## Daxx (Death domain-associated protein 6), Mus musculus [O35613]

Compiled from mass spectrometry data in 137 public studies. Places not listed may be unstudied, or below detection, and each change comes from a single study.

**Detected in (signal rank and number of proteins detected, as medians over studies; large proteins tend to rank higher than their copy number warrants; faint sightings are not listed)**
GT1-7 cells [rank 860 of 4200 (1 study)]
retinal progenitor cells [rank 1100 of 4700 (1 study)]
spleen T cells [rank 1500 of 3300 (1 study)]
MIN6 cells [rank 2400 of 8300 (1 study)]
round spermatids [rank 2200 of 6100 (2 studies, 2000 to 2400)]
Th17 cells [rank 2600 of 6000 (1 study)]
muscle stem cells [rank 2800 of 6900 (1 study)]
spinal cord macrophages [rank 3300 of 8400 (1 study)]
ML-1 cells [rank 3000 of 7000 (1 study)]
spleen B cells [rank 2800 of 5900 (2 studies, 2700 to 2800)]
preMegE bone marrow progenitors [rank 2400 of 4200 (1 study)]
pluripotent stem cells [rank 3100 of 7000 (1 study)]
B cells [rank 3000 of 6800 (2 studies, 2600 to 3500)]
preCFU-E bone marrow progenitors [rank 2500 of 4400 (1 study)]
naive CD4+ T cells [rank 2300 of 3800 (1 study)]
activated CD4+ T cells [rank 2600 of 4600 (2 studies, 2300 to 2800)]
embryonic stem cells [rank 2900 of 5700 (16 studies, middle half 2300 to 3200)]
retina [rank 3200 of 6900 (2 studies, 2300 to 4100)]
CD4+ T cells [rank 3200 of 7100 (7 studies, 2900 to 4400)]
CGR8 cells [rank 3000 of 6000 (1 study)]
cytotoxic T cells [rank 3200 of 6600 (1 study)]
activated B cells [rank 3500 of 7800 (2 studies, 2900 to 4200)]
naive CD8+ T cells [rank 2800 of 4700 (2 studies, 2300 to 3200)]
CD8+ T cells [rank 3400 of 6800 (9 studies, middle half 3100 to 3600)]
marginal zone B cells [rank 2900 of 4900 (1 study)]
splenic marginal zone B cells [rank 2900 of 4900 (1 study)]
T cells [rank 3400 of 6800 (2 studies, 3200 to 3700)]
spermatocytes [rank 3600 of 7000 (1 study)]
liver-recruited macrophages [rank 2900 of 4600 (1 study)]
bone marrow-derived macrophages [rank 3600 of 6400 (4 studies, 2200 to 4200)]
spermatogonia [rank 3500 of 5900 (2 studies, 3100 to 4000)]
fibroblasts [rank 3200 of 4800 (1 study)]
activated splenocytes [rank 3300 of 5000 (1 study)]
blood progenitor cells [rank 4300 of 8300 (1 study)]
spleen [rank 4200 of 8100 (5 studies, 2500 to 5200)]
lymph node T cells [rank 4000 of 7000 (1 study)]
mini-oocytes [rank 3700 of 6000 (1 study)]
immortalized bone marrow-derived macrophages [rank 3500 of 5100 (1 study)]
Th2 cells [rank 4300 of 7200 (2 studies, 3800 to 4700)]
cortical neurons [rank 3800 of 5500 (3 studies, 3700 to 5300)]
liver sinusoidal endothelial cells [rank 4100 of 6500 (1 study)]
testis [rank 4800 of 8400 (3 studies, 3700 to 5100)]
microglia [rank 4400 of 7200 (4 studies, 3800 to 6200)]
embryonic fibroblasts [rank 4700 of 8000 (6 studies, 4000 to 5900)]
MutuDC cells [rank 4200 of 6400 (1 study)]
colon epithelial cells [rank 4600 of 7700 (1 study)]
spinal cord stem cell cultures [rank 4600 of 7700 (1 study)]
primary neurons [rank 5100 of 9200 (1 study)]
intestinal epithelial cells [rank 4500 of 7300 (1 study)]
NIH-3T3 cells [rank 4400 of 6800 (1 study)]
pancreatic cancer cells [rank 4500 of 7100 (1 study)]
lung [rank 4300 of 6300 (1 study)]
bone marrow inflammatory monocytes [rank 4600 of 6700 (1 study)]
somites [rank 5000 of 7500 (1 study)]
liver [rank 5400 of 8700 (2 studies, 5000 to 5800)]
anterior presomitic mesoderm [rank 5000 of 7500 (1 study)]
embryo head [rank 5000 of 7400 (1 study)]
posterior presomitic mesoderm [rank 5100 of 7400 (1 study)]
podocytes [rank 5100 of 7400 (1 study)]
IMG microglial cells [rank 5300 of 7700 (2 studies, 5000 to 5700)]
pancreatic islets [rank 5800 of 8500 (2 studies, 5800 to 5900)]

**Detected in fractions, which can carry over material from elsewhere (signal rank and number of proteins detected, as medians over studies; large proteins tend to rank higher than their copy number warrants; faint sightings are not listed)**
embryonic stem cells, chromatin [rank 760 of 7900 (1 study)]
embryonic stem cells, nucleus [rank 960 of 4900 (2 studies, 590 to 1300)]

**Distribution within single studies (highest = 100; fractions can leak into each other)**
fractions of neural stem cells: nucleus 100, whole 34, cytosol 26

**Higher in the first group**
MYCi361 vs untreated, both activated — primary B cells from mouse lymph nodes — 1.6× (n=3)
LPS (10 ng/ml, 24 h) vs untreated — bone marrow-derived macrophages differentiated in vitro with M-CSF from C57BL/6J mice — 2.8× (n=4)
Lonp1 siRNA knockdown (48 h) vs non-targeting siRNA — immortalized mouse embryonic fibroblasts — quantified only in LONP1 KD (n=3)
48 h vs 0 h — mouse embryonic stem cell-derived gastruloids — 1.6× (n=3)
LPS (24 h) vs untreated, in wild type cells — immortalized adult-derived mouse microglial (IMG) cells — 2.1× (n=3)
LPS (24 h) vs untreated, in Kdm5b knockout cells — immortalized adult-derived mouse microglial (IMG) cells — 1.7× (n=3)
LPS (200 ng/ml, 8 h) vs untreated — immortalized bone marrow-derived macrophages (iBMDMs) from mouse — 5.3× (n=4)
extracellular Kdo2-lipid A (1 ng/mL, 24 h) vs untreated — immortalized bone-marrow-derived macrophages from mice — 2.8× (n=3)
Pam3CSK4 priming then transfected Kdo2-lipid A vs untreated — immortalized bone-marrow-derived macrophages from mice — 2.5× (n=3)
Pam3CSK4 priming then transfected lipid IVa vs untreated — immortalized bone-marrow-derived macrophages from mice — 3.5× (n=3)
sepsis-associated acute kidney injury vs sepsis without kidney injury, both 24 h after LPS — kidney of adult male C57BL/6 mice — 3.9× (n=6)
CCl4 vs olive oil control — liver of male C57BL/6 mice — 1.4× (n=3)
Neisseria OMVs (50 µg/mL, 24 h) vs PBS — mouse macrophages in culture — 4.5× (n=3)
LPS (100 ng/ml, 24 h) vs untrained — macrophages differentiated in culture from mouse Hoxb8 progenitors with M-CSF — 3.6× (n=4)
poly(I:C) (10 µg/ml, 24 h) vs untrained — macrophages differentiated in culture from mouse Hoxb8 progenitors with M-CSF — 4.2× (n=4)
IL-4 vs untreated — cultured primary mouse mast cells — 1.5× (n=4)
CpG vs mock — MutuDC dendritic cell line from mouse — 2.4× (n=3)
IFN-γ and LPS (24 h) vs untreated — mouse RAW264.7 macrophage cell line — 5.3× (n=3, technical repeats)
LPS vs untreated, in ROSA control knockout cells — RAW264.7-Dox-Cas9 mouse macrophage cells with Cas9 induced by doxycycline — 3.6× (n=3)
early pachytene vs zygotene spermatocytes — sorted male germ cells from mouse testis — 1.7× (n=3)
4 weeks vs 1 week of age — spleen of C57BL/6J mice — 1.5× (n=10)
young plasma sEV injection vs PBS injection — testis of 21-month-old male C57BL/6J mice — 1.7× (n=4)

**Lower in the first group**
activated vs naive — primary B cells from mouse lymph nodes — 3.2× (n=3)
anti-CD40 (40 h) vs naive — B cells purified from lymph nodes of adult C57BL/6 mice — 2.2× (n=3)
anti-CD40 + IL-4 (40 h) vs naive — B cells purified from lymph nodes of adult C57BL/6 mice — 3.1× (n=3)
anti-IgM (40 h) vs naive — B cells purified from lymph nodes of adult C57BL/6 mice — 4.3× (n=3)
anti-IgM + anti-CD40 (40 h) vs naive — B cells purified from lymph nodes of adult C57BL/6 mice — 3.1× (n=3); this study has 2 more such comparisons
Compound 27 Elovl1 inhibitor (7 days) vs vehicle — membrane fraction of bone marrow cells from INR leukemic mice co-cultured with bone marrow endothelial cells — 1.9× (n=3)
LPS plus dexamethasone vs LPS alone (24 h) — bone marrow-derived macrophages differentiated in vitro with M-CSF from C57BL/6J mice — 1.9× (n=4)
CD3/CD28 activation for 48 h vs non-stimulated, empty vector — primary CD4+ T cells from mice transduced with an empty vector — 1.6× (n=4)
CD3/CD28 stimulation for 48 h vs not stimulated, Foxk1 knockout — CD8+ T cells from wild-type mice — 2.1× (n=4)
Usp30 knockout vs wild type, IL-2 maintained — in vitro activated cytotoxic T lymphocytes from mouse, maintained in IL-2 — 2.4× (n=4)
Usp30 knockout vs wild type, both restimulated with anti-CD3 for 4.5 h plus cycloheximide — in vitro activated cytotoxic T lymphocytes from mouse, maintained in IL-2 — 2× (n=4)
day 3 vs day 0 of reprogramming, CYLD-deficient — mouse embryonic fibroblasts and early iPSC colonies during reprogramming with Yamanaka factors — 1.6× (n=3)
120 h vs 0 h — mouse embryonic stem cell-derived gastruloids — 1.6× (n=3)
norbergenin (50 µM, 1 h) pretreatment before LPS vs LPS alone — immortalized bone marrow-derived macrophages (iBMDMs) from mouse — 4.4× (n=4)
cold (5 °C) vs thermoneutral (30 °C), 3 weeks — subcutaneous white adipose tissue of male C57BL/6J mice — 1.7× (n=5)

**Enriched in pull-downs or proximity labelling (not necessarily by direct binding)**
Mta3-FLAG pull-down vs untagged control pull-down — anti-FLAG pull-downs from nuclear extracts of mouse E14 embryonic stem cells — quantified only in Mta3 bait (n=3, technical repeats)
wild-type Morc3-3xFLAG rescue pull-down vs untagged control pull-down — anti-FLAG pull-downs from crosslinked chromatin of mouse embryonic stem cells — quantified only in Morc3 wt rescue (n=3)
ADNP-Avi-3xFLAG pull-down vs untagged control — streptavidin pull-downs from mouse embryonic stem cells — quantified only in ADNP bait (n=3)
ADNP-3xFLAG-V5 pull-down vs untagged parental control — tag pull-downs from mouse embryonic stem cells — quantified only in ADNP WT (n=3)

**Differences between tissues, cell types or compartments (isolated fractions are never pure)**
nucleus vs whole cell input — mouse neural stem cells — 3× higher (n=4)
nucleus vs cytosol — mouse neural stem cells — 3.7× higher (n=4)

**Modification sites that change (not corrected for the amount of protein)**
S478 phosphorylation (UID91873): 1 Gy X-rays vs unirradiated, 0.5 h after irradiation, in Xrcc5 (Ku80) knockout cells — Xrcc5 (Ku80) knockout mouse IB10 embryonic stem cells — 3× higher (n=4)
S515 phosphorylation (O35613): insulin (100 nM, 10 min) vs no insulin, in control cells — mouse 3T3-L1 adipocytes differentiated in culture — 2× higher (n=6)
S515 phosphorylation (O35613): insulin (100 nM, 10 min) vs no insulin, in MPQ-treated cells — mouse 3T3-L1 adipocytes differentiated in culture — 1.7× higher (n=4)
S515 phosphorylation (O35613): chronic insulin vs untreated, both insulin-stimulated — mouse 3T3-L1 adipocytes differentiated in culture — 2.2× lower (n=4)
S515 phosphorylation (O35613): Ybx1 shRNA knockdown vs non-targeting shRNA — mouse Ba/F3 pro-B cells expressing JAK2 V617F — 3.1× lower (n=4)
S515 phosphorylation (O35613): 72 h of epiblast-like cell induction vs untreated — mouse embryonic stem cells (E14TG2a) differentiated towards epiblast-like cells — 2.5× lower (n=4)
S515 phosphorylation (O35613): pilocarpine-induced status epilepticus vs mock treatment, both 4 h after, diazepam given to both — hippocampus of adult male C57BL/6N mice — 1.4× higher (n=4)
S515 and/or T523 phosphorylation (O35613): 32 °C vs 37 °C, both in 350 mOsm/l medium — quiescent primary lung fibroblasts from mice, grown to confluence in culture — 1.8× lower (n=2)
S736 and/or S738 phosphorylation (O35613): JAK2 V617F vs wild-type JAK2, both untreated — mouse Ba/F3 pro-B cells expressing JAK2 — quantified only in V617F untreated (n=4)
S736 and/or S738 phosphorylation (O35613): ruxolitinib and EPO vs EPO alone, wild-type JAK2 — mouse Ba/F3 pro-B cells expressing JAK2 — quantified only in WT RUX+EPO (n=4)
S736 and/or S738 phosphorylation (O35613): MEK inhibitor vs DMSO — mouse Ba/F3 pro-B cells expressing JAK2 V617F — 1.8× higher (n=4)
T486 phosphorylation (UID61583): 1 Gy X-rays vs unirradiated, 0.5 h after irradiation — mouse IB10 embryonic stem cells — 1.5× lower (n=6)
T486 phosphorylation (UID61583): 1 Gy X-rays vs unirradiated, 0.5 h after irradiation, in Xrcc5 (Ku80) knockout cells — Xrcc5 (Ku80) knockout mouse IB10 embryonic stem cells — 1.8× lower (n=4)
T523 phosphorylation (O35613): insulin (100 nM, 10 min) vs no insulin, in control cells — mouse 3T3-L1 adipocytes differentiated in culture — 1.7× lower (n=6)
T523 phosphorylation (O35613): chronic insulin vs untreated, both insulin-stimulated — mouse 3T3-L1 adipocytes differentiated in culture — 2.1× higher (n=4)
T523 phosphorylation (O35613): TNF vs untreated, both insulin-stimulated — mouse 3T3-L1 adipocytes differentiated in culture — 2.2× higher (n=4)
T523 phosphorylation (O35613): TNF vs untreated, both unstimulated — mouse 3T3-L1 adipocytes differentiated in culture — 1.7× higher (n=4)
T523 phosphorylation (O35613): JAK2 V617F vs wild-type JAK2, both untreated — mouse Ba/F3 pro-B cells expressing JAK2 — 1.6× higher (n=4)
T523 phosphorylation (O35613): Ybx1 shRNA knockdown vs non-targeting shRNA — mouse Ba/F3 pro-B cells expressing JAK2 V617F — quantified only in Ybx1 knockdown (n=4)
T523 phosphorylation (O35613): quizartinib (24 h) vs untreated — mouse Ba/F3 cells expressing FLT3-ITD with the insertion in the juxtamembrane domain — 3.9× lower (n=4)